# Staphylococcus aureus hup (DNA-binding protein HU) [A0A0H2XF50]

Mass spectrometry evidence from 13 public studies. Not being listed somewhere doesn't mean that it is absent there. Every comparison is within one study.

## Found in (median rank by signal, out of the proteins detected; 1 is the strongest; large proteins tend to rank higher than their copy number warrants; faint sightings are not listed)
cultured cells — #14 of 1300 (11 studies, middle half 7 to 36)

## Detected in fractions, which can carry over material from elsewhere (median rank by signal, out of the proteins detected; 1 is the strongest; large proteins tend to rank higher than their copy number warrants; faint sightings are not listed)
cultured cells, culture medium — #54 of 950 (2 studies, 49 to 60)
cultured cells, cell surface — #120 of 560 (1 study)

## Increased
16 h vs 3 h of growth [cells of Staphylococcus aureus USA300 LAC grown in TSB]: 1.6× (n=4)

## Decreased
xdrA mutant vs wild type, mid-exponential phase (5 h) [secreted proteins (TCA-precipitated culture supernatant) of Staphylococcus aureus USA300 LAC grown in TSB for 5 h]: 3.5× (n=3)
growth in milk vs growth on BHI [Staphylococcus aureus JE2 (MRSA) cultures grown on agar]: 3.9× (n=5)
growth in milk vs growth on bovine serum [Staphylococcus aureus JE2 (MRSA) cultures grown on agar]: 3.9× (n=5)